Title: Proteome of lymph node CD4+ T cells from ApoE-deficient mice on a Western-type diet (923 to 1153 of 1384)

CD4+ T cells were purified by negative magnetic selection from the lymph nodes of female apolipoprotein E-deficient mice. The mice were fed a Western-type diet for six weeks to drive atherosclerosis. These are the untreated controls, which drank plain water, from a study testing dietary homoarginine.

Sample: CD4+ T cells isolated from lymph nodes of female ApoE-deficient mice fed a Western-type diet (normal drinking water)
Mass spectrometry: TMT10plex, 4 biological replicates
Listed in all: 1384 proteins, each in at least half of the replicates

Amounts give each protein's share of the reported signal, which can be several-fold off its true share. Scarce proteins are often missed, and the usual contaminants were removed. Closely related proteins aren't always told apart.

923. Atox1 – Copper transport protein ATOX1: 0.017%
924. Ganab – Neutral alpha-glucosidase AB: 0.017%
925. Glod4 – Glyoxalase domain-containing protein 4: 0.017%
926. Sugt1 – Protein SGT1 homolog: 0.017%
927. Nsf – Vesicle-fusing ATPase: 0.017%
928. Gspt1/Gspt2 – Eukaryotic peptide chain release factor GTP-binding subunit ERF3A: 0.017%
929. Ubap2l – Ubiquitin-associated protein 2-like: 0.016%
930. Isg15 – Ubiquitin-like protein ISG15: 0.016%
931. Sucla2 – Succinate--CoA ligase [ADP-forming] subunit beta, mitochondrial: 0.016%
932. Ndufb8 – NADH dehydrogenase [ubiquinone] 1 beta subcomplex subunit 8, mitochondrial: 0.016%
933. Ppp1r7 – Protein phosphatase 1 regulatory subunit 7: 0.016%
934. Ankrd44 – Serine/threonine-protein phosphatase 6 regulatory ankyrin repeat subunit B: 0.016%
935. Parp3 – Protein mono-ADP-ribosyltransferase PARP3: 0.016%
936. Ube2k – Ubiquitin-conjugating enzyme E2 K: 0.016%
937. Smchd1 – Structural maintenance of chromosomes flexible hinge domain-containing protein 1: 0.016%
938. G3bp1 – Ras GTPase-activating protein-binding protein 1: 0.016%
939. Mbd2 – Methyl-CpG-binding domain protein 2: 0.016%
940. Glrx3 – Glutaredoxin-3: 0.016%
941. Atp5mk – ATP synthase F(0) complex subunit k, mitochondrial: 0.016%
942. Psmc6 – 26S proteasome regulatory subunit 10B: 0.016%
943. Bcat2 – Branched-chain-amino-acid aminotransferase, mitochondrial: 0.016%
944. Ndufa8 – NADH dehydrogenase [ubiquinone] 1 alpha subcomplex subunit 8: 0.016%
945. Themis – Protein THEMIS: 0.016%
946. Acss2 – Acetyl-coenzyme A synthetase, cytoplasmic: 0.016%
947. Pura – Transcriptional activator protein Pur-alpha: 0.016%
948. Copb1 – Coatomer subunit beta: 0.016%
949. Eps15l1 – Epidermal growth factor receptor substrate 15-like 1: 0.016%
950. Eps15 – Epidermal growth factor receptor substrate 15: 0.015%
951. Bclaf1 – Bcl-2-associated transcription factor 1: 0.015%
952. Rcsd1 – CapZ-interacting protein: 0.015%
953. Sympk – Symplekin: 0.015%
954. Cops4 – COP9 signalosome complex subunit 4: 0.015%
955. Usp39 – Ubiquitin carboxyl-terminal hydrolase 39: 0.015%
956. Dync1h1 – Cytoplasmic dynein 1 heavy chain 1: 0.015%
957. Vsir – V-type immunoglobulin domain-containing suppressor of T-cell activation: 0.015%
958. Cstb – Cystatin-B: 0.015%
959. Ssbp1 – Single-stranded DNA-binding protein, mitochondrial: 0.015%
960. Itgal – Integrin alpha-L: 0.015%
961. Hpcal1/Hpca/Ncald – Hippocalcin-like protein 1: 0.015%
962. Psmc5 – 26S proteasome regulatory subunit 8: 0.015%
963. Psmb7 – Proteasome subunit beta type-7: 0.015%
964. Ebp – 3-beta-hydroxysteroid-Delta(8),Delta(7)-isomerase: 0.015%
965. Farsb – Phenylalanine--tRNA ligase beta subunit: 0.015%
966. Srpk1 – SRSF protein kinase 1: 0.015%
967. Pafah1b2 – Platelet-activating factor acetylhydrolase IB subunit alpha2: 0.015%
968. Ddb1 – DNA damage-binding protein 1: 0.015%
969. Aldh4a1 – Delta-1-pyrroline-5-carboxylate dehydrogenase, mitochondrial: 0.015%
970. Rasgrp2 – RAS guanyl-releasing protein 2: 0.015%
971. Rigi – Antiviral innate immune response receptor RIG-I: 0.015%
972. Cse1l – Exportin-2: 0.015%
973. Nmt1 – Glycylpeptide N-tetradecanoyltransferase 1: 0.015%
974. Upf1 – Regulator of nonsense transcripts 1: 0.015%
975. Sfxn1 – Sideroflexin-1: 0.015%
976. Dpm1 – Dolichol-phosphate mannosyltransferase subunit 1: 0.015%
977. Exosc7 – Exosome complex exonuclease RRP42: 0.015%
978. Rassf2 – Ras association domain-containing protein 2: 0.015%
979. Echs1 – Enoyl-CoA hydratase, mitochondrial: 0.015%
980. Fth1 – Ferritin heavy chain: 0.015%
981. Dnm2 – Dynamin-2: 0.015%
982. Ap1m1 – AP-1 complex subunit mu-1: 0.014%
983. Pnp – Purine nucleoside phosphorylase: 0.014%
984. Bub3 – Mitotic checkpoint protein BUB3: 0.014%
985. Smap – Small acidic protein: 0.014%
986. Sephs1 – Selenide, water dikinase 1: 0.014%
987. Snrpb/Snrpn – Small nuclear ribonucleoprotein-associated protein B: 0.014%
988. Aip – AH receptor-interacting protein: 0.014%
989. Nap1l1 – Nucleosome assembly protein 1-like 1: 0.014%
990. Acap1 – Arf-GAP with coiled-coil, ANK repeat and PH domain-containing protein 1: 0.014%
991. Ablim1 – Actin-binding LIM protein 1: 0.014%
992. Nxf1 – Nuclear RNA export factor 1: 0.014%
993. Top1 – DNA topoisomerase 1: 0.014%
994. Psat1 – Phosphoserine aminotransferase: 0.014%
995. Ap2m1 – AP-2 complex subunit mu: 0.014%
996. Aldh18a1 – Delta-1-pyrroline-5-carboxylate synthase: 0.014%
997. Dis3 – Exosome complex exonuclease RRP44: 0.014%
998. Lgals9 – Galectin-9: 0.014%
999. Chmp1b1/Chmp1b2 – Charged multivesicular body protein 1B1: 0.014%
1000. Hexa – Beta-hexosaminidase subunit alpha: 0.014%
1001. Atp5mj – ATP synthase F(0) complex subunit j, mitochondrial: 0.014%
1002. Ube2m – NEDD8-conjugating enzyme Ubc12: 0.014%
1003. Ddx18 – ATP-dependent RNA helicase DDX18: 0.014%
1004. Etfdh – Electron transfer flavoprotein-ubiquinone oxidoreductase, mitochondrial: 0.014%
1005. Bin1 – Myc box-dependent-interacting protein 1: 0.014%
1006. Cdc37 – Hsp90 co-chaperone Cdc37: 0.014%
1007. Scaf8/Scaf4 – SR-related and CTD-associated factor 8: 0.014%
1008. Ada – Adenosine deaminase: 0.014%
1009. Surf6 – Surfeit locus protein 6: 0.014%
1010. Copa – Coatomer subunit alpha: 0.014%
1011. Wasf2 – Actin-binding protein WASF2: 0.014%
1012. Gar1 – H/ACA ribonucleoprotein complex subunit 1: 0.014%
1013. Itgb2 – Integrin beta-2: 0.014%
1014. Mars1 – Methionine--tRNA ligase, cytoplasmic: 0.014%
1015. Chd2 – Chromodomain-helicase-DNA-binding protein 2: 0.014%
1016. Aldh9a1 – 4-trimethylaminobutyraldehyde dehydrogenase: 0.013%
1017. Wipf1 – WAS/WASL-interacting protein family member 1: 0.013%
1018. C1qbp – Complement component 1 Q subcomponent-binding protein, mitochondrial: 0.013%
1019. Lcp2 – Lymphocyte cytosolic protein 2: 0.013%
1020. Traf3ip3 – TRAF3-interacting JNK-activating modulator: 0.013%
1021. Lmna – Prelamin-A/C: 0.013%
1022. Luc7l3 – Luc7-like protein 3: 0.013%
1023. Cyth4 – Cytohesin-4: 0.013%
1024. Eif3i – Eukaryotic translation initiation factor 3 subunit I: 0.013%
1025. Zbp1 – Z-DNA-binding protein 1: 0.013%
1026. Rpl35 – Large ribosomal subunit protein uL29: 0.013%
1027. Cnp – 2',3'-cyclic-nucleotide 3'-phosphodiesterase: 0.013%
1028. Add1 – Alpha-adducin: 0.013%
1029. Gnb2/Gnb4 – Guanine nucleotide-binding protein G(I)/G(S)/G(T) subunit beta-2: 0.013%
1030. Txnrd1 – Thioredoxin reductase 1, cytoplasmic: 0.013%
1031. Zc3h18 – Zinc finger CCCH domain-containing protein 18: 0.013%
1032. Sfxn3 – Sideroflexin-3: 0.013%
1033. Tmed10 – Transmembrane emp24 domain-containing protein 10: 0.013%
1034. Ap2a2/Ap2a1 – AP-2 complex subunit alpha-2: 0.013%
1035. Fen1 – Flap endonuclease 1: 0.013%
1036. Crkl – Crk-like protein: 0.013%
1037. Cpsf2 – Cleavage and polyadenylation specificity factor subunit 2: 0.013%
1038. Sf3b5 – Splicing factor 3B subunit 5: 0.013%
1039. Dcun1d1 – DCN1-like protein 1: 0.013%
1040. Elob – Elongin-B: 0.012%
1041. Cd3e – T-cell surface glycoprotein CD3 epsilon chain: 0.012%
1042. Max – Protein max: 0.012%
1043. Ftl1 – Ferritin light chain 1: 0.012%
1044. Lrrc59 – Leucine-rich repeat-containing protein 59: 0.012%
1045. Uba3 – NEDD8-activating enzyme E1 catalytic subunit: 0.012%
1046. Rnf213 – E3 ubiquitin-protein ligase RNF213: 0.012%
1047. Bysl – Bystin: 0.012%
1048. Prpf38b – Pre-mRNA-splicing factor 38B: 0.012%
1049. Edc4 – Enhancer of mRNA-decapping protein 4: 0.012%
1050. Eif1/Eif1b – Eukaryotic translation initiation factor 1: 0.012%
1051. Manf – Mesencephalic astrocyte-derived neurotrophic factor: 0.012%
1052. Chchd3 – MICOS complex subunit Mic19: 0.012%
1053. Zc3hav1 – Zinc finger CCCH-type antiviral protein 1: 0.012%
1054. Phf5a – PHD finger-like domain-containing protein 5A: 0.012%
1055. Psmd7 – 26S proteasome non-ATPase regulatory subunit 7: 0.012%
1056. Prpf31 – U4/U6 small nuclear ribonucleoprotein Prp31: 0.012%
1057. Nfyc – Nuclear transcription factor Y subunit gamma: 0.012%
1058. Capn2 – Calpain-2 catalytic subunit: 0.012%
1059. Taf15 – TAF15 RNA polymerase II, TATA box binding protein (TBP)-associated factor: 0.012%
1060. Eif3g – Eukaryotic translation initiation factor 3 subunit G: 0.012%
1061. Puf60 – Poly(U)-binding-splicing factor PUF60: 0.012%
1062. Cyb5b – Cytochrome b5 type B: 0.012%
1063. Cox7c – Cytochrome c oxidase subunit 7C, mitochondrial: 0.012%
1064. Nucb1 – Nucleobindin-1: 0.012%
1065. Smarce1 – SWI/SNF-related matrix-associated actin-dependent regulator of chromatin subfamily E member 1: 0.012%
1066. Grhpr – Glyoxylate reductase/hydroxypyruvate reductase: 0.012%
1067. Rpn2 – Dolichyl-diphosphooligosaccharide--protein glycosyltransferase subunit 2: 0.012%
1068. Oat – Ornithine aminotransferase, mitochondrial: 0.012%
1069. Sec31a – Protein transport protein Sec31A: 0.012%
1070. Wbp11 – WW domain-binding protein 11: 0.012%
1071. Fis1 – Mitochondrial fission 1 protein: 0.012%
1072. Cab39 – Calcium-binding protein 39: 0.012%
1073. Eif4e – Eukaryotic translation initiation factor 4E: 0.012%
1074. Nat10 – RNA cytidine acetyltransferase: 0.012%
1075. Otub1 – Ubiquitin thioesterase OTUB1: 0.012%
1076. Arrb2 – Beta-arrestin-2: 0.012%
1077. Ints5 – Uncharacterized protein C11orf98 homolog: 0.012%
1078. Ahcyl2 – Putative adenosylhomocysteinase 3: 0.012%
1079. Srsf5 – Serine/arginine-rich splicing factor 5: 0.012%
1080. Creb1/Atf1 – Cyclic AMP-responsive element-binding protein 1: 0.012%
1081. Vav1 – Proto-oncogene vav: 0.011%
1082. Dync1i2 – Cytoplasmic dynein 1 intermediate chain 2: 0.011%
1083. Pacsin1 – Protein kinase C and casein kinase substrate in neurons protein 1: 0.011%
1084. Acsf2 – Medium-chain acyl-CoA ligase ACSF2, mitochondrial: 0.011%
1085. Cd3g – T-cell surface glycoprotein CD3 gamma chain: 0.011%
1086. Tra2a – Transformer-2 protein homolog alpha: 0.011%
1087. Vps4b – Vacuolar protein sorting-associated protein 4B: 0.011%
1088. Msra – Mitochondrial peptide methionine sulfoxide reductase: 0.011%
1089. Ccm2 – Cerebral cavernous malformations protein 2 homolog: 0.011%
1090. Pmm2 – Phosphomannomutase 2: 0.011%
1091. Sf3b6 – Splicing factor 3B subunit 6: 0.011%
1092. Ppp6r1 – Serine/threonine-protein phosphatase 6 regulatory subunit 1: 0.011%
1093. Nup50 – Nuclear pore complex protein Nup50: 0.011%
1094. Impdh2 – Inosine-5'-monophosphate dehydrogenase 2: 0.011%
1095. Abcf1 – ATP-binding cassette sub-family F member 1: 0.011%
1096. Skap1 – Src kinase-associated phosphoprotein 1: 0.011%
1097. Hmgn5 – High mobility group nucleosome-binding domain-containing protein 5: 0.011%
1098. Adss2 – Adenylosuccinate synthetase isozyme 2: 0.011%
1099. Mogs – Mannosyl-oligosaccharide glucosidase: 0.011%
1100. Tars1 – Threonine--tRNA ligase 1, cytoplasmic: 0.011%
1101. Oxct1 – Succinyl-CoA:3-ketoacid coenzyme A transferase 1, mitochondrial: 0.011%
1102. Clip1 – CAP-Gly domain-containing linker protein 1: 0.011%
1103. Eif1ax/Eif1a – Eukaryotic translation initiation factor 1A, X-chromosomal: 0.011%
1104. Prkaca/Prkacb – cAMP-dependent protein kinase catalytic subunit alpha: 0.011%
1105. Atad3a – ATPase family AAA domain-containing protein 3A: 0.011%
1106. Apool – MICOS complex subunit Mic27: 0.011%
1107. Ctsz – Cathepsin Z: 0.011%
1108. Cd3d – T-cell surface glycoprotein CD3 delta chain: 0.011%
1109. Dpy30 – Protein dpy-30 homolog: 0.011%
1110. Arpp19 – cAMP-regulated phosphoprotein 19: 0.011%
1111. Eif3e – Eukaryotic translation initiation factor 3 subunit E: 0.011%
1112. Ago2/Ago1 – Protein argonaute-2: 0.01%
1113. Akap8 – A-kinase anchor protein 8: 0.01%
1114. Ethe1 – Persulfide dioxygenase ETHE1, mitochondrial: 0.01%
1115. Lrpprc – Leucine-rich PPR motif-containing protein, mitochondrial: 0.01%
1116. Lrrc47 – Leucine-rich repeat-containing protein 47: 0.01%
1117. Isyna1 – Inositol-3-phosphate synthase 1: 0.01%
1118. Cd48 – CD48 antigen: 0.01%
1119. Tiprl – TIP41-like protein: 0.01%
1120. Psme3ip1 – PSME3-interacting protein: 0.01%
1121. Lzic – Protein LZIC: 0.01%
1122. Rps6ka3 – Ribosomal protein S6 kinase alpha-3: 0.01%
1123. Atp2a2 – Sarcoplasmic/endoplasmic reticulum calcium ATPase 2: 0.01%
1124. Apeh – Acylamino-acid-releasing enzyme: 0.01%
1125. Arfgap2 – ADP-ribosylation factor GTPase-activating protein 2: 0.01%
1126. Map2k1 – Dual specificity mitogen-activated protein kinase kinase 1: 0.01%
1127. Actr1a – Alpha-centractin: 0.01%
1128. Bax – Apoptosis regulator BAX: 0.01%
1129. Phpt1 – 14 kDa phosphohistidine phosphatase: 0.01%
1130. Sh2d1a – SH2 domain-containing protein 1A: 0.01%
1131. Tmem43 – Transmembrane protein 43: 0.01%
1132. Cdc5l – Cell division cycle 5-like protein: 0.01%
1133. Hpf1 – Histone PARylation factor 1: 0.01%
1134. Anxa2 – Annexin A2: 0.0099%
1135. Cyb5r3 – NADH-cytochrome b5 reductase 3: 0.0098%
1136. Dock8 – Dedicator of cytokinesis protein 8: 0.0098%
1137. Napa – Alpha-soluble NSF attachment protein: 0.0098%
1138. Eif5b – Eukaryotic translation initiation factor 5B: 0.0098%
1139. Dctn2 – Dynactin subunit 2: 0.0098%
1140. Ndufc2 – NADH dehydrogenase [ubiquinone] 1 subunit C2: 0.0097%
1141. Nudt16 – U8 snoRNA-decapping enzyme: 0.0097%
1142. Ppm1f – Protein phosphatase 1F: 0.0097%
1143. Ccdc124 – Coiled-coil domain-containing protein 124: 0.0097%
1144. Arf5 – ADP-ribosylation factor 5: 0.0097%
1145. Rnh1 – Ribonuclease inhibitor: 0.0097%
1146. Rock1 – Rho-associated protein kinase 1: 0.0097%
1147. Dhcr7 – 7-dehydrocholesterol reductase: 0.0096%
1148. Timm9 – Mitochondrial import inner membrane translocase subunit Tim9: 0.0096%
1149. Idh3b – Isocitrate dehydrogenase: 0.0096%
1150. Atxn2l – Ataxin-2-like protein: 0.0095%
1151. Ccar1 – Cell division cycle and apoptosis regulator protein 1: 0.0094%
1152. Chd4/Chd5 – Chromodomain-helicase-DNA-binding protein 4: 0.0094%
1153. Prrc2c – Protein PRRC2C: 0.0093%